## Vibrio natriegens proteome at intermediate versus lowest salinity at 20 °C

Vibrio natriegens is a salt-marsh bacterium that copes with changing salinity by accumulating organic osmolytes. Bioreactor cultures grown at 20 °C at an intermediate salinity level (S300) are compared here with cultures at the lowest level (S0), at the second sampling point.

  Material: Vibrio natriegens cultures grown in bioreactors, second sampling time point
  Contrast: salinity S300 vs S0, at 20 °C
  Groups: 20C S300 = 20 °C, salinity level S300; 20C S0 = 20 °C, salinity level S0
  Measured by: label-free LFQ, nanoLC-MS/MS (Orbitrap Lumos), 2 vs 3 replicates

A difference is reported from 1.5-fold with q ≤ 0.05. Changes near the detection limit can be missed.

Of 480 proteins tested, 1 was higher and none lower in “20C S300” than in “20C S0”.

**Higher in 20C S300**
gene_name	description	fold	replicates_agreeing
BA894_08440	Glycine betaine ABC transporter substrate-binding protein	28×	2/2

One protein passes the threshold: the substrate-binding component of a glycine betaine ABC uptake transporter. Glycine betaine is a compatible solute that bacteria import to balance external osmotic pressure.